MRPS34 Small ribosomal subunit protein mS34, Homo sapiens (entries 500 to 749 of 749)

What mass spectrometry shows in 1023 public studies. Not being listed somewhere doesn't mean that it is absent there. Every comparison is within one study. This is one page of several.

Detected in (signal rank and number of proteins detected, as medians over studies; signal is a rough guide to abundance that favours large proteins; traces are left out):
- liver: rank 2700 of 4800 (15 studies, middle half 2000 to 3200)
- ovarian clear cell carcinoma cells: rank 3000 of 6100 (1 study)
- ACHN cells: rank 2300 of 3400 (1 study)
- bone marrow mesenchymal stromal cells: rank 2700 of 4800 (2 studies, 2600 to 2800)
- ALL-SIL cells: rank 2200 of 3300 (1 study)
- iPSC-derived cortical neurons: rank 2800 of 5500 (2 studies, 2500 to 3200)
- Hs 578T cells: rank 2900 of 5600 (2 studies, 2000 to 3800)
- RC-K8 cells: rank 3400 of 7800 (1 study)
- Caki-1 cells: rank 2200 of 3400 (1 study)
- substantia nigra: rank 2800 of 5000 (2 studies, 2200 to 3300)
- HBEC3-KT cells: rank 2600 of 4600 (1 study)
- DKFZ-BT66 cells: rank 2900 of 5700 (1 study)
- subcutaneous adipose tissue: rank 2700 of 4800 (2 studies, 2100 to 3300)
- naive T cells: rank 2900 of 5400 (1 study)
- THP-1 macrophages (Homo sapiens with Vaccinia virus): rank 3300 of 7200 (1 study)
- chronic lymphocytic leukemia cells: rank 2500 of 4000 (2 studies, 2300 to 2700)
- monocytes: rank 2300 of 3400 (2 studies, 1900 to 2700)
- vertebra: rank 3000 of 5700 (1 study)
- 2-cell embryo: rank 3100 of 6100 (1 study)
- bronchial epithelial cells (Homo sapiens with Severe acute respiratory syndrome coronavirus 2): rank 2900 of 5400 (1 study)
- OVSAHO cells: rank 2800 of 5000 (1 study)
- ovarian carcinoma: rank 2700 of 4400 (1 study)
- DKFZ-BT40 cells: rank 3000 of 5600 (1 study)
- cardiac organoids: rank 2900 of 5200 (2 studies, 1300 to 4600)
- memory T cells: rank 3000 of 5500 (1 study)
- MDA-MB-231-LM2 cells: rank 3000 of 5600 (1 study)
- cholangiocytes: rank 3500 of 7500 (1 study)
- neuroblastoma cells: rank 2500 of 3800 (1 study)
- thoracic aorta: rank 3400 of 6800 (1 study)
- cortical organoids: rank 2900 of 4900 (4 studies, 2200 to 3400)
- KGN cells: rank 2800 of 4600 (2 studies, 2400 to 3200)
- cerebral organoids: rank 3300 of 6500 (6 studies, 1100 to 5200)
- granulosa cells: rank 2600 of 4000 (2 studies, 2200 to 3100)
- Hep3B2.1-7 cells: rank 3400 of 6600 (1 study)
- choroid plexus organoids: rank 3300 of 6300 (1 study)
- ileum: rank 2500 of 3500 (1 study)
- ARPE-19 cells: rank 3400 of 6600 (2 studies, 2700 to 4000)
- monocyte-derived mature dendritic cells: rank 2600 of 3900 (1 study)
- COR-L24 cells: rank 3900 of 8500 (1 study)
- U937 cells: rank 3200 of 5800 (5 studies, 1900 to 4300)
- pluripotent stem cell-derived neurons: rank 2700 of 4100 (1 study)
- organotypic epidermis: rank 3400 of 6700 (1 study)
- endothelial cells: rank 2800 of 4300 (1 study)
- coronary artery endothelial cells: rank 2900 of 4800 (1 study)
- white matter: rank 3500 of 6900 (1 study)
- THP-1 macrophages: rank 3200 of 5500 (6 studies, 1700 to 3700)
- hTERT RPE-1 cells: rank 3600 of 7100 (3 studies, 2200 to 3800)
- stem cell-derived cerebral organoids: rank 3200 of 5600 (1 study)
- dermal lymphatic endothelial cells: rank 2900 of 4600 (1 study)
- prefrontal cortex: rank 4000 of 8500 (1 study)
- MCF7 and T47D cells: rank 3700 of 7400 (1 study)
- pancreatic neuroendocrine neoplasm: rank 3600 of 7000 (1 study)
- KURAMOCHI cells: rank 3100 of 5100 (1 study)
- lung: rank 4100 of 8800 (3 studies, 2600 to 4200)
- retinal pigment epithelium: rank 3700 of 7100 (1 study)
- iPSC-derived cardiomyocyte differentiation culture: rank 2900 of 4400 (1 study)
- hippocampus: rank 3200 of 5300 (1 study)
- foreskin fibroblasts: rank 3800 of 7200 (1 study)
- SCC13 cells: rank 2900 of 4400 (1 study)
- kidney organoids: rank 2900 of 4200 (1 study)
- articular chondrocytes: rank 3800 of 7200 (1 study)
- tonsil: rank 3200 of 5000 (1 study)
- CD8+ CAR-T cells: rank 3600 of 6400 (1 study)
- luminal progenitor cells: rank 3400 of 5800 (1 study)
- HFFF-TERT fibroblasts (Homo sapiens with Human betaherpesvirus 5): rank 3800 of 7000 (2 studies, 3100 to 4500)
- midbrain organoids: rank 3600 of 6300 (1 study)
- iPSC-derived neuronal cells: rank 4000 of 7600 (1 study)
- urinary bladder: rank 3100 of 4600 (1 study)
- MOLT-4 cells: rank 3600 of 6100 (1 study)
- iPSC-derived midbrain progenitor cells: rank 3800 of 6700 (1 study)
- NCI-H929 cells: rank 4300 of 8500 (1 study)
- SNU-423 cells: rank 3800 of 6600 (1 study)
- iPSC-derived astrocytes (Homo sapiens with JC polyomavirus): rank 4100 of 7600 (1 study)
- kidney tubules: rank 3300 of 5000 (1 study)
- CA1 region of hippocampus: rank 3500 of 5300 (1 study)
- HFFF-TERT fibroblasts (Homo sapiens with Vaccinia virus): rank 4000 of 6900 (2 studies, 3800 to 4100)
- Flp-In 293 cells: rank 4200 of 7700 (1 study)
- HFFF-TERT fibroblasts: rank 3900 of 6900 (2 studies, 3800 to 4100)
- D283 Med cells: rank 4700 of 9600 (1 study)
- CD4+CCR6+ T cells: rank 3400 of 5000 (1 study)
- differentiated neural progenitor cells: rank 3700 of 5900 (1 study)
- HFFF2 cells (Homo sapiens with Human betaherpesvirus 5): rank 4000 of 6800 (1 study)
- SKOV3-IP1 cells: rank 3900 of 6300 (1 study)
- renal proximal tubular epithelial cells: rank 4300 of 7500 (1 study)
- renal proximal tubular epithelial cells (Homo sapiens with BK polyomavirus): rank 4300 of 7500 (1 study)
- LPS141 cells: rank 4100 of 6600 (1 study)
- blastocyst: rank 3800 of 5800 (1 study)
- NCI-H1568 cells: rank 4300 of 7200 (1 study)
- metastatic pancreatic ductal adenocarcinoma tumor: rank 4200 of 7000 (1 study)
- pancreatic tumor: rank 4600 of 8200 (2 studies, 4000 to 5200)
- HFFF2 cells: rank 4200 of 6700 (1 study)
- iPSC-derived retinal pigment epithelium: rank 4500 of 7600 (1 study)
- placenta barrier model: rank 4400 of 7000 (1 study)
- TIG-3 cells: rank 4300 of 6700 (1 study)
- hippocampal graft (Homo sapiens with Mus musculus): rank 4700 of 7600 (1 study)
- iPSC-derived dopaminergic neurons: rank 5200 of 8800 (1 study)
- U1 cells (Homo sapiens with Human immunodeficiency virus 1): rank 4400 of 6400 (1 study)
- fibroblasts (Homo sapiens with human cytomegalovirus): rank 4600 of 6600 (1 study)
- LM2 cells: rank 4900 of 7400 (1 study)
- head and neck squamous cell carcinoma tumor: rank 5500 of 9200 (1 study)

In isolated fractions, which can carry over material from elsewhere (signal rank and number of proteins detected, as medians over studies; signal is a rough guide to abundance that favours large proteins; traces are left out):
- HEK293T cells, mitoribosomes: rank 36 of 580 (1 study)
- HEK293T cells, mitochondria: rank 170 of 2800 (3 studies, 110 to 250)
- HCT116 cells, mitochondria: rank 120 of 1000 (1 study)
- K562 cells, mitochondria soluble fraction: rank 180 of 2200 (1 study)
- U2OS cells, mitochondrial membranes: rank 260 of 3600 (1 study)
- U2OS cells, mitochondria-enriched membranes: rank 270 of 3900 (1 study)
- K562 cells, mitochondria: rank 370 of 3100 (1 study)
- mammary epithelial cells, ribosomes: rank 230 of 880 (1 study)
- HEK293 cells, mitochondria: rank 430 of 2900 (7 studies, 100 to 1800)
- HAP1 cells, mitochondria: rank 460 of 2700 (1 study)
- SH-SY5Y cells, mitochondria: rank 490 of 3000 (1 study)
- MCF7 cells, membrane and organelle fraction: rank 390 of 1800 (1 study)
- induced pluripotent stem cells, mitochondria-enriched membranes: rank 560 of 3300 (1 study)
- HCT116 cells, nucleus: rank 690 of 4700 (1 study)
- U2OS cells, mitochondria: rank 470 of 2100 (1 study)
- umbilical vein endothelial cells, mitochondria: rank 620 of 2900 (1 study)
- HEK293F cells, microsomes: rank 680 of 3500 (1 study)
- MOLM-13 cells, mitochondria: rank 560 of 2100 (1 study)
- MIA PaCa-2 cells, membranes: rank 610 of 2300 (1 study)
- lung adenocarcinoma cell lines, membranes: rank 630 of 2200 (1 study)
- U2OS cells, microtubule-enriched residue: rank 800 of 2800 (1 study)
- fibroblasts, mitochondria-enriched membranes: rank 860 of 3100 (1 study)
- IMR-90 cells, insoluble fraction: rank 1300 of 7300 (1 study)
- HEK293F cells, nucleus: rank 1100 of 5100 (1 study)
- engineered vascular tissue, ECM-enriched extract (guanidine): rank 1500 of 7800 (1 study)
- PC-3 cells, membranes: rank 1200 of 4600 (1 study)
- glioblastoma cells, mitochondria-associated membranes: rank 1600 of 7500 (1 study)
- HEK293 cells, soluble fraction: rank 1200 of 4200 (1 study)
- BLaER1 cells, chromatin: rank 1400 of 4800 (1 study)
- iPSC-derived cardiac fibroblast matrix, decellularized extracellular matrix: rank 1600 of 5700 (1 study)
- HEK293F cells, cytoplasm: rank 1600 of 5700 (1 study)
- fibroblasts, organelles: rank 1800 of 6700 (1 study)
- engineered vascular tissue, soluble extract: rank 2000 of 8100 (1 study)
- IMR-90 cells, soluble fraction: rank 1900 of 7100 (1 study)
- metastatic melanoma tissue, extracellular vesicles: rank 1800 of 6000 (1 study)
- fibroblasts, organelles (Homo sapiens with Murine respirovirus): rank 2000 of 6700 (1 study)

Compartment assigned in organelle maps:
- mitochondrion: U2OS cells, Flp-In 293 cells, MRC-5 cells, fibroblasts, liver, HEK293 cells, SGBS adipocytes, THP-1 cells, iNeurons, A549 cells

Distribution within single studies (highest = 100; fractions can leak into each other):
- RS4;11 cells cell surface 100, EBV B lymphoblastoid cells cell surface 66, BEL-1 cells cell surface 37, SEM cells cell surface 35, down to BV-173 cells cell surface 18
- HL-60 cells 100, ME-1 cells 92, PLB-985 cells 85, SD-1 cells 74, down to Mono-Mac-6 cells 38
- KYSE-270 cells 100, TT cells 63, SU.86.86 cells 60, COR-L24 cells 26
- pelvis 100, vertebra 33, skull 24
- HEK293T cells 100, HCT116 cells 84, RPE1 cells 83, U2OS cells 56
- AsPC-1 cells 100, SW1990 cells 89, Panc 10.05 cells 83, MIA PaCa-2 cells 64, down to PANC-1 cells 48
- MCF10A cells 100, BT-549 cells 37, MDA-MB-231 cells 34
- fractions of HEK293T cells: whole 100, REEP5-positive ER membrane vesicles 53, microsomes 45
- fractions of MDA-MB-231 cells: motile vesicles 100, blebbisomes 77, large extracellular vesicles 26, small extracellular vesicles 4

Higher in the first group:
- EBV infection (4 days) vs uninfected — primary B cells isolated from human peripheral blood and cultured — 1.8× (n=3)
- EBV infection (7 days) vs uninfected — primary B cells isolated from human peripheral blood and cultured — 1.8× (n=3)
- EBV infection (14 days) vs uninfected — primary B cells isolated from human peripheral blood and cultured — 1.6× (n=3)
- EBV infection (28 days) vs uninfected — primary B cells isolated from human peripheral blood and cultured — 1.6× (n=3)
- ARDS vs healthy control — sorted CD14++CD16- classical blood monocytes of adults — 3.1× (n=4)
- chronic granulomatous disease vs healthy — purified blood neutrophil granulocytes from humans — 2× (n=5)
- adipogenic differentiation (14 days) vs undifferentiated — human bone marrow-derived mesenchymal stromal cells expanded in culture — 3× (n=5)
- triple-negative breast tumor vs matched adjacent non-tumor tissue — surgically resected breast tissue from patients with triple-negative breast cancer — 1.7× (n=9)
- 96 h after BCR stimulation vs before stimulation — primary chronic lymphocytic leukemia B cells from peripheral blood of patients, cultured ex vivo — 2.7× (n=6)
- neurons vs neural progenitor cells — cortical neurons differentiated from human induced pluripotent stem cells vs neural progenitor cells differentiated from human induced pluripotent stem cells — 1.9× (n=6)
- cortical organoids (BrainPhys medium) vs undifferentiated iPSCs — 10-week cortical organoids differentiated from human induced pluripotent stem cells vs human induced pluripotent stem cells (UCLiOO017-A-1 line) — 2.4× (n=3)
- 60 days of differentiation vs undifferentiated stem cells — human neocortex-derived neuroepithelial stem cell cultures — 4.8× (n=3)
- rosiglitazone vs solvent control — adipocytes differentiated in culture from stromal vascular fraction cells of human subcutaneous adipose tissue — 2.3× (n=7)
- cysteine-free medium vs complete medium (24 h) — human HEK293T cells — 1.8× (n=4)
- HCMV infection (72 h) vs mock, in wild-type cells — human HFF-1 foreskin fibroblasts — 1.8× (n=4)
- Ngn2-induced neurons (18 days) vs hiPSCs — human hiPSC-derived Ngn2-induced neurons vs human hiPSCs — 1.6× (n=2)
- iPSC 201B7 vs parental dermal fibroblasts — human induced pluripotent stem cells 201B7 vs human dermal fibroblasts HDF1388 in culture — 2.9× (n=3)
- day 60 vs day 5 of maturation, wild type — human iPSC-derived cardiomyocytes — 2.7× (n=3)
- day 13 of differentiation vs day 0 iPSCs — human Ff-I01 iPSCs differentiated into hepatocyte-like cells in 2D culture — 1.3× (n=3)
- day 17 of differentiation vs day 0 iPSCs — human Ff-I01 iPSCs differentiated into hepatocyte-like cells in 2D culture — 2.1× (n=2)
- day 21 of differentiation vs day 0 iPSCs — human Ff-I01 iPSCs differentiated into hepatocyte-like cells in 2D culture — 1.5× (n=3)
- hepatocellular carcinoma tumor vs adjacent non-tumor tissue — liver tissue from patients with hepatocellular carcinoma — 2.6× (n=124)
- hepatocellular carcinoma tumor vs adjacent non-tumorous liver — immune cell-depleted cell pellets (tumor, hepatocyte and stromal cells) from liver tissue of patients with hepatocellular carcinoma — 1.7× (n=29)
- M2a vs M1 polarization, both in 2D culture — human macrophages cultured on type I collagen — 3× (n=2)
- formalin-fixed paraffin-embedded vs fresh frozen preservation — WHO grade I meningioma tumour tissue from patients — 1.7× (n=8)
- E14 (1 µM, 18 h) vs DMSO — human MM.1S multiple myeloma cells — 1.6× (n=4)
- CAF-induced MDSC vs immature dendritic cells — monocyte-derived myeloid cells from healthy human blood donors — quantified only in CAF-induced MDSC (n=3)
- pancreatoblastoma vs normal — formalin-fixed paraffin-embedded pancreas tissue from people — 1.7× (n=9)
- pancreatic ductal adenocarcinoma vs normal — formalin-fixed paraffin-embedded pancreas tissue from people — 2.1× (n=9)
- day 59 duct-like organoids vs day 13 pancreatic progenitors — pancreatic cells differentiated in vitro from human embryonic stem cell line HUES8 — 1.5× (n=3)
- enlarged cells vs contact-inhibited cells, both in palbociclib for 6 days — human RPE1 cells arrested in G1 with palbociclib — 1.3× (n=3)
- retinoic acid (7 days) vs vehicle — human SH-SY5Y neuroblastoma cells — 3.5× (n=3)
- differentiated vs undifferentiated, wild type — human SH-SY5Y neuroblastoma cells — 1.8× (n=3)
- differentiation for 10 days vs undifferentiated, wild type — human SH-SY5Y neuroblastoma cells — 1.5× (n=3)
- FB23-2 (8 µM, 24 h) vs DMSO — patient-derived SU-DIPGXIII diffuse midline glioma cells — quantified only in FB23-2 (n=3)
- oxaliplatin vs untreated, both with OGT knockdown — human SW620 colorectal cancer cells — 2.2× (n=3)
- SW620 vs SW480 cells — human SW620 colorectal adenocarcinoma cells vs human SW480 colorectal adenocarcinoma cells — 1.3× (n=3)
- MVA infection (12 h) vs mock-infected (12 h) — PMA-differentiated human THP-1 macrophages — 1.4× (n=2)
- MVA infection with cytosine arabinoside (12 h) vs mock-infected (12 h) — PMA-differentiated human THP-1 macrophages — 1.3× (n=2)
- TA shRNA knockdown vs wild type (10 days) — human WaGa Merkel cell carcinoma cells — 1.5× (n=3)

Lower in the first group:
- PeS-9 (4 µM, 48 h) vs DMSO vehicle — human 22Rv1 prostate cancer cells — 2.1× (n=3)
- BT-549 triple-negative breast cancer cells vs non-tumorigenic MCF-10A cells — human BT-549 breast cancer cells vs human MCF-10A breast epithelial cells — 2.7× (n=9)
- RS-35d (20 µM, 24 h) vs DMSO vehicle — human BxPC-3 pancreatic ductal adenocarcinoma cells — 3× (n=3)
- IMT1 (96 h) vs untreated — cultured human cancer cells — 1.6× (n=5)
- hESC-macrophage engraftment vs no macrophages, day 3 — engineered cardiac microtissues from human embryonic stem cell-derived cardiomyocytes and fibroblasts — 1.9× (n=7)
- day 25 vs day 0 of differentiation — human cerebral organoids derived from stem cells — 1.5× (n=4)
- day 43 vs day 0 of differentiation — human cerebral organoids derived from stem cells — 2.2× (n=4)
- day 70 vs day 0 of differentiation — human cerebral organoids derived from stem cells — 2.1× (n=4)
- day 120 vs day 0 of differentiation — human cerebral organoids derived from stem cells — 2.4× (n=4)
- 40 µM berberine vs DMSO control — human DLD-1 colon cancer cells — 2.2× (n=3, technical repeats)
- GC7 vs untreated — human DU145 prostate cancer cells — 3.1× (n=3)
- cerebral amyloid angiopathy vs non-demented controls (Braak 0-3) — frontal cortex tissue homogenates from human donors — 1.7× (n=5)
- MRPS27 knockout vs wild type — human HEK293 cells — 3× (n=4)
- MRPS31 knockout vs wild type — human HEK293 cells — 2× (n=4)
- MFN2 knockout vs wild type — human HEK293 cells — 1.5× (n=5)
- COX6B1 knockout vs wild type — human HEK293 cells — 2.3× (n=3)
- ATP5F1B knockout vs wild type — human HEK293 cells — 2× (n=3)
- doxycycline-induced SPG7 E409Q vs uninduced (DMSO) — human HEK cells with inducible His-tagged SPG7 — 1.5× (n=5)
- chronic heat stress 39 °C for 4 days vs 37 °C, Hsp90α knockout — human HEK293T cells — 1.8× (n=3)
- chronic heat stress 39 °C for 4 days vs 37 °C, Hsp90β knockout — human HEK293T cells — 1.7× (n=3)
- HNF4A DNA-binding domain deletion vs wild type, at day 16 — immature hepatocytes (day 16 of differentiation) derived from human embryonic stem cells — 1.6× (n=4)
- elesclomol with CuCl2 vs vehicle (DMSO) — human HT-1080 fibrosarcoma cells — 1.4× (n=3)
- ionizing radiation-induced senescence vs proliferating cells — human hTERT RPE-1 retinal pigment epithelial cells — 1.6× (n=4)
- hydrogen peroxide (2 h, lysed 24 h later) vs untreated — proliferative early-passage human IMR90 lung fibroblasts — 1.7× (n=3)
- day 2 vs day 0 of neuronal differentiation — H9 human embryonic stem cells differentiating into induced neurons by NGN2 induction — 1.3× (n=2)
- day 4 vs day 0 of neuronal differentiation — H9 human embryonic stem cells differentiating into induced neurons by NGN2 induction — 1.3× (n=2)
- day 6 vs day 0 of neuronal differentiation — H9 human embryonic stem cells differentiating into induced neurons by NGN2 induction — 1.4× (n=2)
- day 8 vs day 0 of neuronal differentiation — H9 human embryonic stem cells differentiating into induced neurons by NGN2 induction — 1.7× (n=2); this study has 2 more such comparisons
- 9 days of differentiation vs undifferentiated iPSCs — human iPSC-derived NGN2-induced glial-free excitatory neurons (igNeurons) differentiated from iPSCs — 1.7× (n=3)
- Crohn's disease vs healthy control — intestinal biopsies (ileum or colon) from newly diagnosed, treatment-naive patients and healthy controls — 2× (n=67)
- day 3 of neuronal differentiation vs undifferentiated iPSCs — human KOLF2.1J iPSCs differentiated into neurons in culture — 1.9× (n=5)
- day 7 of neuronal differentiation vs undifferentiated iPSCs — human KOLF2.1J iPSCs differentiated into neurons in culture — 2.4× (n=5)
- day 10 of neuronal differentiation vs undifferentiated iPSCs — human KOLF2.1J iPSCs differentiated into neurons in culture — 2.1× (n=5)
- day 14 of neuronal differentiation vs undifferentiated iPSCs — human KOLF2.1J iPSCs differentiated into neurons in culture — 2.5× (n=5); this study has 2 more such comparisons
- heat shock (2 h recovery) vs mock shock — NP-40-soluble proteins of human K562 cells — 1.4× (n=3)
- heat shock (3 h recovery) vs mock shock — NP-40-soluble proteins of human K562 cells — 2× (n=3)
- ATP6V1E1 knockdown vs non-targeting control — lysosomes isolated by Lyso-IP from human K562 CRISPRi cells (total lysosomal extract) — 1.5× (n=3)
- day 15 of differentiation vs day 0, wild type — human LUHMES cells differentiated towards neurons in culture — 2.1× (n=3)
- TGF-β1 (10 days) vs untreated — human MCF10A cells — 1.3× (n=2)
- long-term estrogen-deprived (LTED) cells in their own estrogen-free medium vs parental cells in normal medium — human MCF7 breast cancer cells — 1.6× (n=3)
- long-term estrogen deprivation vs parental regular medium — human MCF7 breast cancer cells — 1.5× (n=3)
- TR-57 (150 nM, 48 h) vs DMSO vehicle — human MDA-MB-231 triple-negative breast cancer cells — 6.8× (n=11)
- MDA-MB-231 triple-negative breast cancer cells vs non-tumorigenic MCF-10A cells — human MDA-MB-231 breast cancer cells vs human MCF-10A breast epithelial cells — 3× (n=9)
- 100 nM crenolanib vs DMSO control — human MOLM-14 acute myeloid leukemia cells — 1.3× (n=3)
- PC3 prostate cancer cells vs benign RWPE-1 cells, both in MEM — human PC3 prostate cancer cells vs human RWPE-1 benign prostate epithelial cells — 1.5× (n=3)
- day 8 vs day 0 of neuronal induction, 2D culture — human ReNcell neural stem cells differentiated into neurons — 1.4× (n=2)
- 10 µM TBBPA vs DMSO (8 days) — in vitro differentiated human SGBS adipocytes — 1.6× (n=4)
- periprosthetic joint infection vs non-infectious arthroplasty failure — sonicate fluid from arthroplasty components removed at revision surgery from people — 1.6× (n=24)
- MZ1-resistant vs parental — human SUM159 breast cancer cells — 1.7× (n=4)
- prostratin vs untreated — human U1 promonocytic cells latently infected with HIV-1 — 1.3× (n=3)

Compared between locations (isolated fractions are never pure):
- membrane/organelle fraction vs cytosol, resting cells — Homo sapiens CD4+ T cells — 2.6× higher (n=3)
- fibroblasts vs iPSCs — Homo sapiens — 1.6× lower (n=3)
- foreskin fibroblasts vs H9 embryonic stem cells — Homo sapiens — 1.6× lower (n=3)
- nuclear vs cytoplasmic fraction, mock-infected — Homo sapiens foreskin fibroblasts — 2.8× lower (n=3)
- nuclear fraction vs cytoplasmic fraction — Homo sapiens HEK293F cells — 1.8× higher (n=4)
- microsomes vs cell lysate — human HEK293T cells expressing cleavable epitope-tagged REEP5 — 2.4× lower (n=3)
- MoVes vs small EVs — extracellular vesicles from human MDA-MB-231 breast cancer cells — 29× higher (n=3)
- nucleus vs whole cell input — human neural stem cells — 1.5× lower (n=4)
- hSYN1::dTomato+ neurons vs SOX2::EGFP+ progenitors at day 90 — Homo sapiens — 1.5× higher (n=3)
- ductal organoids vs exocrine tissue — Homo sapiens — 2.8× higher (n=2)
- PC3 vs 22RV1 cells, both vehicle controls in full medium — Homo sapiens — 2.1× lower (n=2)
- fast-twitch vs slow-twitch fibers, before training — Homo sapiens skeletal muscle fibers — 1.7× lower (n=5)
- skull vs pelvis — Homo sapiens — 2.6× lower (n=15)
- small membrane-bound remnants vs cell lysate — human SW620 colorectal cancer cells — quantified only in SW620 lysate (n=3)